**AXL (Tyrosine-protein kinase receptor UFO), Homo sapiens (entries 1 to 219 of 439)**

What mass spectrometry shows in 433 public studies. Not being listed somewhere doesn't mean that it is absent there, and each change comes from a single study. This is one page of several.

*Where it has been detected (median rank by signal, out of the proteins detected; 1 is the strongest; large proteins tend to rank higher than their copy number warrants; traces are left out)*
• urine; no. 74 of 700 (16 studies, middle half 56 to 86)
• amniotic fluid; no. 230 of 1700 (2 studies, 220 to 230)
• cerebrospinal fluid; no. 360 of 820 (22 studies, middle half 290 to 410)
• IMR-90 cells; no. 1100 of 7500 (1 study)
• glioma stem cells; no. 1100 of 5300 (2 studies, 860 to 1300)
• inner limiting membrane; no. 390 of 670 (1 study)
• 1321N1 cells; no. 1600 of 11000 (1 study)
• HBLAK cells; no. 800 of 2400 (1 study)
• LX-2 cells; no. 1400 of 7300 (2 studies, 980 to 1800)
• giant cell tumor of bone cells; no. 1400 of 7000 (1 study)
• blood plasma; no. 540 of 880 (2 studies, 530 to 560)
• 1BR3-hTERT cells; no. 1600 of 7400 (1 study)
• bronchoalveolar lavage fluid; no. 800 of 1900 (4 studies, 520 to 1100)
• BEAS-2B cells; no. 1400 of 5200 (2 studies, 1100 to 1700)
• proximal tubular epithelial cells; no. 1500 of 6400 (1 study)
• U251 cells; no. 1400 of 5400 (3 studies, 920 to 2300)
• LPS141 cells; no. 1600 of 6600 (1 study)
• skeletal muscle fibers; no. 1100 of 3200 (1 study)
• fibroblasts (Homo sapiens with Murine respirovirus); no. 1700 of 7300 (1 study)
• LM2 cells; no. 1700 of 7400 (1 study)
• BLM cells; no. 1800 of 7700 (1 study)
• diffuse intrinsic pontine glioma cells; no. 740 of 1200 (1 study)
• occipital artery; no. 1400 of 4200 (1 study)
• MFM223 and MDA-MB-231 cells; no. 1800 of 6900 (1 study)
• MelJuSo cells; no. 1800 of 6700 (1 study)
• NCH82 cells; no. 1100 of 2600 (1 study)
• C-28/I2 cells; no. 1400 of 3800 (1 study)
• AC16 cells; no. 1800 of 6500 (2 studies, 1700 to 1900)
• A549 cells (Homo sapiens with Human adenovirus C serotype 5); no. 1700 of 5600 (1 study)
• HMC3 cells; no. 2000 of 8100 (2 studies, 1100 to 3000)
• GAMG cells; no. 2000 of 7000 (2 studies, 1500 to 2400)
• ECRF24 cells; no. 1400 of 3300 (1 study)
• A1847 cells; no. 1600 of 4400 (1 study)
• pancreatic stellate cells; no. 1600 of 4200 (1 study)
• HFE145 cells; no. 1200 of 2400 (1 study)
• SNU-423 cells; no. 2000 of 6600 (1 study)
• 786-O cells; no. 990 of 1600 (1 study)
• MDA-MB-435 cells; no. 1100 of 2000 (1 study)
• MDA-MB-231 cells; no. 1700 of 4700 (31 studies, middle half 1400 to 2000)
• LN-229 cells; no. 1300 of 2900 (1 study)
• EA.hy926 cells; no. 2200 of 7900 (2 studies, 1400 to 3000)
• OVCAR-8 cells; no. 2000 of 6300 (2 studies, 1800 to 2200)
• SKOV3-IP1 cells; no. 2000 of 6300 (1 study)
• hTERT RPE-1 cells; no. 2100 of 7100 (3 studies, 1800 to 2400)
• SaOS-2 cells; no. 2200 of 7000 (1 study)
• HPNE cells; no. 1800 of 4900 (1 study)
• bone marrow stromal stem cells; no. 1600 of 3700 (1 study)
• osteoblasts; no. 2200 of 7100 (1 study)
• HT-1080 cells; no. 2100 of 6200 (4 studies, 1700 to 2500)
• Panc 10.05 cells; no. 2000 of 5500 (1 study)
• DU145 cells; no. 2200 of 6200 (2 studies, 2100 to 2200)
• H1299 cells; no. 2400 of 7500 (2 studies, 1300 to 3500)
• Hs 578T cells; no. 2100 of 5600 (2 studies, 1300 to 2900)
• aortic smooth muscle cells; no. 2100 of 5300 (1 study)
• K029A cells; no. 2300 of 6300 (1 study)
• ES-2 cells; no. 2000 of 4800 (1 study)
• SK-MEL-147 cells; no. 2600 of 8000 (1 study)
• PEO1 cells; no. 2300 of 6300 (1 study)
• KGN cells; no. 1900 of 4100 (3 studies, 1600 to 2600)
• cholangiocytes; no. 2500 of 7500 (1 study)
• A375R cells; no. 2200 of 5600 (1 study)
• BJ-5ta cells; no. 2400 of 6400 (1 study)
• iPSC-derived microglia; no. 2400 of 6700 (2 studies, 2400 to 2500)
• kidney tubular epithelial cells; no. 2800 of 9200 (1 study)
• Caki-1 cells; no. 1700 of 3400 (1 study)
• HFFF-TERT fibroblasts (Homo sapiens with Human betaherpesvirus 5); no. 2400 of 6200 (1 study)
• A431 cells; no. 2700 of 8000 (2 studies, 2500 to 2900)
• OECM-1 cells; no. 2500 of 6700 (1 study)
• A549 cells (Homo sapiens with Simian adenovirus Y25 with Severe acute respiratory syndrome coronavirus 2); no. 2500 of 6400 (1 study)
• glioblastoma stem cells; no. 1700 of 2900 (2 studies, 1200 to 2200)
• H4 cells; no. 2200 of 5100 (1 study)
• iPSC-derived macrophages; no. 3000 of 9100 (1 study)
• temporal artery; no. 2000 of 4200 (1 study)
• brain microvascular endothelial cells; no. 2500 of 6300 (2 studies, 2000 to 3000)
• ARPE-19 cells; no. 2900 of 8300 (1 study)
• HFFF-TERT fibroblasts (Homo sapiens with Vaccinia virus); no. 2600 of 6900 (2 studies, 2100 to 3100)
• CaOV3 cells; no. 2300 of 5000 (1 study)
• U2OS cells; no. 2600 of 6500 (14 studies, middle half 2100 to 2900)
• HLE-B3 cells; no. 2200 of 4600 (1 study)
• HFFF-TERT fibroblasts; no. 2700 of 6900 (2 studies, 2400 to 3100)
• RKO cells; no. 2700 of 7000 (5 studies, 2300 to 4400)
• trophectoderm stem cells; no. 1800 of 3000 (1 study)
• hTERT-BJ-5ta fibroblasts; no. 1600 of 2300 (1 study)
• SK-OV-3 cells; no. 2300 of 4800 (3 studies, 1100 to 3200)
• fibroblasts; no. 2700 of 6800 (5 studies, 780 to 3600)
• HFF-1 cells; no. 2800 of 7200 (2 studies, 2100 to 3600)
• T24 cells; no. 2600 of 5700 (3 studies, 2000 to 2800)
• HUVEC-CS cells; no. 2700 of 5900 (1 study)
• MRC-5 cells (Homo sapiens with Simian adenovirus Y25 with Severe acute respiratory syndrome coronavirus 2); no. 2700 of 5900 (1 study)
• TIG-3 cells; no. 2800 of 6700 (1 study)
• NCI-H292 cells; no. 2700 of 6000 (1 study)
• AC16 cells (Homo sapiens with Severe acute respiratory syndrome coronavirus 2); no. 2300 of 4400 (1 study)
• UM-UC-3 cells; no. 2300 of 4100 (2 studies, 2000 to 2500)
• HMEC-1 cells; no. 2000 of 3300 (1 study)
• MRC-5 cells; no. 2700 of 5900 (1 study)
• RPTEC/TERT1 cells; no. 2100 of 3300 (2 studies, 1600 to 2500)
• HFFF-TERT fibroblasts (Homo sapiens with human cytomegalovirus); no. 2700 of 5800 (1 study)
• U-87 MG cells; no. 3200 of 7900 (2 studies, 2900 to 3400)
• HFF-1 cells (Homo sapiens with Human betaherpesvirus 5); no. 2600 of 5100 (1 study)
• choroid plexus organoids; no. 2900 of 6300 (1 study)
• RPE1 cells; no. 2500 of 4600 (3 studies, 1800 to 2600)
• iPSC-derived myoblasts; no. 2800 of 5700 (1 study)
• renal proximal tubular epithelial cells (Homo sapiens with BK polyomavirus); no. 3200 of 7500 (1 study)
• SW480 and SW620 cells; no. 2300 of 3700 (1 study)
• pelvis bone marrow; no. 2800 of 5500 (1 study)
• renal proximal tubular epithelial cells; no. 3300 of 7500 (1 study)
• EGI-1 cells; no. 2900 of 5800 (1 study)
• RCC4 cells; no. 3100 of 6300 (1 study)
• JHOC-5 cells; no. 3200 of 6900 (2 studies)
• vertebra bone marrow; no. 2900 of 5400 (1 study)
• granulosa cells; no. 3000 of 5700 (1 study)
• pancreatic duct-like organoids; no. 2500 of 3900 (1 study)
• glioblastoma cells; no. 3400 of 7200 (3 studies, 1800 to 4200)
• PSN1 cells; no. 3700 of 8900 (1 study)
• bladder cancer cell lines; no. 2800 of 4900 (1 study)
• A549 cells; no. 3400 of 7300 (18 studies, middle half 3000 to 4200)
• SNU-387 cells; no. 3200 of 6300 (2 studies, 2900 to 3600)
• osteosarcoma cells; no. 3400 of 7100 (1 study)
• skin fibroblasts; no. 2700 of 4400 (3 studies)
• PANC-1 cells; no. 3600 of 7800 (3 studies, 3100 to 5100)
• dermal fibroblasts; no. 3300 of 6200 (4 studies, 1700 to 4000)
• A549 cells (Homo sapiens with Influenza B virus); no. 3000 of 5300 (1 study)
• brain; no. 3400 of 6300 (1 study)
• foreskin fibroblasts; no. 3600 of 7200 (1 study)
• MD55A3 cells; no. 3700 of 7700 (1 study)
• bone marrow mesenchymal stem cells; no. 3200 of 5500 (2 studies, 2600 to 3800)
• BT-549 cells; no. 3600 of 7200 (2 studies, 3000 to 4300)
• A549-ACE2 cells; no. 3300 of 6000 (2 studies, 3200 to 3400)
• A549 cells (Homo sapiens with Influenza A virus); no. 3600 of 7100 (2 studies, 3300 to 4000)
• MIA PaCa-2 cells; no. 3500 of 6400 (4 studies, 1200 to 5700)
• HUVEC; no. 3600 of 6500 (3 studies, 2900 to 3600)
• cervical squamous cell carcinoma cells; no. 3500 of 6300 (1 study)
• cancer-associated fibroblasts; no. 3700 of 6700 (2 studies, 3500 to 3900)
• A375 cells; no. 3600 of 6500 (6 studies, 2500 to 4900)
• Hep3B2.1-7 cells; no. 3600 of 6600 (1 study)
• trophoblast stem cells; no. 3000 of 4400 (1 study)
• A549-ACE2 cells (Homo sapiens with Severe acute respiratory syndrome-related coronavirus); no. 3400 of 5700 (1 study)
• A-498 cells; no. 3300 of 5300 (2 studies, 2100 to 4500)
• skin; no. 3300 of 5400 (1 study)
• lung microvascular endothelial cells; no. 3100 of 4600 (1 study)
• SUM159PT cells; no. 3700 of 6400 (3 studies, 3300 to 4500)
• iPSC-derived astrocytes; no. 3800 of 6900 (3 studies, 2500 to 4700)
• SW1990 cells; no. 3900 of 7000 (1 study)
• mesenchymal stem cells; no. 3900 of 6800 (1 study)
• HCCLM3 cells; no. 3600 of 5800 (1 study)
• SU.86.86 cells; no. 4200 of 7900 (1 study)
• N/TERT-1 keratinocytes; no. 3900 of 6900 (1 study)
• pericytes (Homo sapiens with Severe acute respiratory syndrome coronavirus 2); no. 3800 of 6500 (1 study)
• thoracic aorta; no. 3900 of 6800 (1 study)
• retinal pigment epithelium; no. 4000 of 7100 (1 study)
• PNT1A cells; no. 3500 of 5300 (1 study)
• Calu-3 cells; no. 4100 of 7400 (2 studies, 3700 to 4600)
• brain endothelial cells; no. 4400 of 8500 (1 study)
• pericytes (Homo sapiens with Human immunodeficiency virus 1 with Severe acute respiratory syndrome coronavirus 2); no. 3900 of 6500 (1 study)
• NCI-H1975 cells; no. 4300 of 7900 (1 study)
• fibroblasts (Homo sapiens with Human betaherpesvirus 5); no. 4000 of 6900 (1 study)
• SW480 cells; no. 3900 of 6500 (3 studies, 3500 to 4100)
• pericytes; no. 3900 of 6500 (1 study)
• PC-3 cells; no. 3900 of 6400 (5 studies, 2600 to 4300)
• umbilical vein endothelial cells; no. 3700 of 5900 (3 studies, 2500 to 4100)
• SNU-C5 cells (Homo sapiens with Escherichia coli); no. 4600 of 9100 (1 study)
• HaCaT cells; no. 4600 of 9000 (2 studies)
• pancreatic cancer cells; no. 4100 of 7000 (2 studies, 3500 to 4700)
• gingival fibroblasts (Homo sapiens with Human alphaherpesvirus 1); no. 3500 of 5200 (1 study)
• SNU-C5 cells; no. 4400 of 8000 (1 study)
• A549-ACE2 cells (Homo sapiens with Severe acute respiratory syndrome coronavirus 2); no. 3700 of 5700 (1 study)
• HPAC cells; no. 4000 of 6100 (1 study)
• hepatic stellate cells; no. 4100 of 6400 (1 study)
• gastric cancer cell lines; no. 4500 of 7500 (1 study)
• luminal progenitor cells; no. 4000 of 5800 (1 study)
• iPSC-derived endothelial cells; no. 4300 of 6700 (1 study)
• Calu-3 cells (Homo sapiens with Severe acute respiratory syndrome coronavirus 2); no. 4500 of 7400 (3 studies, 2900 to 4600)
• aortic endothelial cells; no. 4900 of 8600 (1 study)
• HCT116 cells; no. 5000 of 8700 (5 studies, 4500 to 5700)
• induced pluripotent stem cells; no. 4900 of 8000 (7 studies, 4000 to 6000)
• EBC-1 cells; no. 4600 of 7100 (1 study)
• HT-29 cells; no. 4800 of 7500 (1 study)
• embryonic stem cells; no. 5300 of 9000 (1 study)
• cultured cancer cells; no. 5200 of 8300 (1 study)
• valve interstitial cells; no. 4900 of 7600 (1 study)
• microglia; no. 4900 of 7200 (1 study)
• embryoid bodies; no. 5700 of 9500 (1 study)
• kidney endothelial cells; no. 5500 of 8500 (1 study)
• iPSC-derived cardiomyocytes; no. 6400 of 11000 (1 study)

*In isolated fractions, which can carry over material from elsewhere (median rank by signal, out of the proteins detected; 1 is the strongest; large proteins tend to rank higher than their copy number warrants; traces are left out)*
• A549 cells, culture medium; no. 54 of 2900 (2 studies, 31 to 78)
• MIA PaCa-2 cells, cell surface; no. 41 of 1300 (1 study)
• RKO cells, culture medium; no. 56 of 2200 (1 study)
• MDA-MB-231 cells, cell surface; no. 35 of 450 (1 study)
• fibroblasts, culture medium; no. 65 of 1300 (1 study)
• HFFF-TERT fibroblasts, cell surface; no. 82 of 1900 (2 studies, 67 to 96)
• Capan-2 cells, culture medium; no. 45 of 560 (1 study)
• mesenchymal stromal cells, extracellular vesicles; no. 95 of 2200 (1 study)
• PANC-1 cells, cell surface; no. 87 of 1400 (1 study)
• OVCAR-8 cells, cell surface; no. 88 of 1300 (1 study)
• BxPC-3 cells, culture medium; no. 120 of 2600 (1 study)
• WI-26 fibroblasts, culture medium; no. 120 of 2000 (1 study)
• hTERT-RPE1 cells, culture medium; no. 73 of 540 (1 study)
• MIA PaCa-2 cells, culture medium; no. 150 of 1900 (2 studies, 38 to 260)
• MDA-MB-231 cells, extracellular vesicles; no. 150 of 1800 (3 studies, 130 to 350)
• A549 cells, early endosomes (Homo sapiens with Influenza A virus); no. 320 of 7400 (1 study)
• pancreatic stellate cells, cell surface; no. 160 of 1800 (1 study)
• bone marrow mesenchymal stromal cells, culture medium; no. 170 of 1900 (1 study)
• stem cells from human exfoliated deciduous teeth, culture medium; no. 210 of 2100 (1 study)
• urine, extracellular vesicles; no. 190 of 1700 (3 studies, 9 to 280)
• A549 cells, late endosomes (Homo sapiens with Influenza A virus); no. 390 of 7200 (1 study)
• SW480 cells, culture medium; no. 340 of 5100 (1 study)
• dental pulp stem cells, culture medium; no. 230 of 2300 (1 study)
• HS-5 cells, culture medium; no. 210 of 1900 (1 study)
• PANC-1 cells, culture medium; no. 200 of 1600 (3 studies, 28 to 310)
• YTS-1 cells, extracellular vesicles; no. 100 of 410 (1 study)
• bronchoalveolar lavage fluid, depleted of abundant proteins; no. 140 of 720 (1 study)
• pancreatic cells, culture medium; no. 100 of 370 (1 study)
• pancreatic cancer cell lines, culture medium; no. 220 of 1800 (1 study)
• myoblasts, membranes; no. 290 of 3000 (1 study)
• MDA-MB-231 cells, culture medium; no. 280 of 2700 (3 studies, 110 to 350)
• RPE-1 cells, culture medium; no. 110 of 410 (1 study)
• H1299 cells, nuclear inclusions; no. 350 of 3300 (1 study)
• endometrial stromal cells, culture medium; no. 150 of 620 (1 study)
• MRC-5 cells, membranes; no. 320 of 2800 (1 study)